# Shoot metabolites of Haloxylon salicornicum seedlings rewatered after drought

Seedlings of the desert shrub Haloxylon salicornicum had water withheld for 15 days and were then watered again for 15 days. Their shoots were compared with those of seedlings of the same age that had been watered throughout. Primary metabolites were profiled by gas chromatography–Orbitrap mass spectrometry. The comparison asks whether shoot metabolism returns to its pre-stress state once water is restored.

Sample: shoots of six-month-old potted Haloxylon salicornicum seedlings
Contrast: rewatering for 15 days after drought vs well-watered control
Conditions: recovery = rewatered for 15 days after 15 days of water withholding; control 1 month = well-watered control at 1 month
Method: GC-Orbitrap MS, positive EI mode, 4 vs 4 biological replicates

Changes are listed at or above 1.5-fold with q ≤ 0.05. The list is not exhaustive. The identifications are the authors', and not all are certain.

Of 82 compounds tested, 9 were higher and 3 lower in “recovery” than in “control 1 month”.

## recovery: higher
Glutathione: 52x, q=0.03; GABA: 23x, q=0.0003; N-Acetylputrescine: 11x, q=0.001; O-Acetylserine: 9.1x, q=0.001; UDP-glucuronic acid: 8x, q=0.006; beta-Alanine: 3.9x, q=0.009; Succinic acid: 3.6x, q=0.006; Aspartic acid: 3.4x, q=0.03; Indoleacetic acid: 3.4x, q=0.01.

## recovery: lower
Mannose: 5.6x, q=0.04; 5-Aminolevulinic acid: 4.9x, q=0.009; Inosine: 4.5x, q=0.006.

Two weeks after rewatering, shoots still held more glutathione, GABA and N-acetylputrescine than continuously watered plants, so stress-associated metabolites persist after drought. O-acetylserine, the direct precursor of cysteine, was also higher, in line with continued thiol and glutathione synthesis. Mannose, 5-aminolevulinic acid and inosine were lower.